Title: HCN4 (Potassium/sodium hyperpolarization-activated cyclic nucleotide-gated channel 4), Homo sapiens [Q9Y3Q4]

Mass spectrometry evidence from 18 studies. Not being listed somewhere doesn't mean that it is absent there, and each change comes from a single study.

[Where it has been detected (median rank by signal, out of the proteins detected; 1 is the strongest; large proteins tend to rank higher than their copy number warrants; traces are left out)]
cardiac organoids — rank 1700 of 5200 (2 studies, 1200 to 2200)
iPSC-derived cardiomyocytes — rank 3500 of 6300 (4 studies, 1700 to 6500)
induced neurons — rank 4100 of 7600 (3 studies, 3900 to 4500)
iPSC-derived dopaminergic neurons — rank 5100 of 8800 (1 study)
TT cells — rank 5400 of 8100 (1 study)
HEK293 cells — rank 5600 of 8700 (1 study)
iPSC-derived neural cells — rank 5600 of 8300 (1 study)

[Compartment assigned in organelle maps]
plasma membrane — iNeurons

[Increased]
cortical organoids (IDMA medium) vs undifferentiated iPSCs — 10-week cortical organoids differentiated from human induced pluripotent stem cells vs human induced pluripotent stem cells (UCLiOO017-A-1 line) — quantified only in IDMA organoid (n=3)
cortical organoids (BrainPhys medium) vs undifferentiated iPSCs — 10-week cortical organoids differentiated from human induced pluripotent stem cells vs human induced pluripotent stem cells (UCLiOO017-A-1 line) — quantified only in BrainPhys organoid (n=3)
day 1 vs day 0 of neuronal differentiation — H9 human embryonic stem cells differentiating into induced neurons by NGN2 induction — 2× (n=2)
day 2 vs day 0 of neuronal differentiation — H9 human embryonic stem cells differentiating into induced neurons by NGN2 induction — 1.6× (n=2)
day 8 vs day 0 of neuronal differentiation — H9 human embryonic stem cells differentiating into induced neurons by NGN2 induction — 1.3× (n=2)
day 7 of neuronal induction vs undifferentiated iPSCs — human iPSC-derived cells carrying doxycycline-inducible NGN2, cultured feeder-free — 7.3× (n=3)
day 14 of neuronal induction vs undifferentiated iPSCs — human iPSC-derived cells carrying doxycycline-inducible NGN2, cultured feeder-free — 7.9× (n=3)
day 60 vs day 5 of maturation, wild type — human iPSC-derived cardiomyocytes — 160× (n=3)
day 60 vs day 5 of maturation, cTnC D65A mutant — human iPSC-derived cardiomyocytes — 49× (n=3)
day 7 of neuronal differentiation vs undifferentiated iPSCs — human KOLF2.1J iPSCs differentiated into neurons in culture — 4.9× (n=5)
day 10 of neuronal differentiation vs undifferentiated iPSCs — human KOLF2.1J iPSCs differentiated into neurons in culture — 8× (n=5)
day 14 of neuronal differentiation vs undifferentiated iPSCs — human KOLF2.1J iPSCs differentiated into neurons in culture — 11× (n=5)
day 21 of neuronal differentiation vs undifferentiated iPSCs — human KOLF2.1J iPSCs differentiated into neurons in culture — 13× (n=5)
day 28 of neuronal differentiation vs undifferentiated iPSCs — human KOLF2.1J iPSCs differentiated into neurons in culture — 16× (n=5)

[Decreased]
induced hepatocytes vs iPSCs, both control — induced hepatocytes differentiated from human iPSCs in culture vs human induced pluripotent stem cells — quantified only in iPSC control (n=5)
day 4 vs day 0 of neuronal differentiation — H9 human embryonic stem cells differentiating into induced neurons by NGN2 induction — 1.3× (n=2)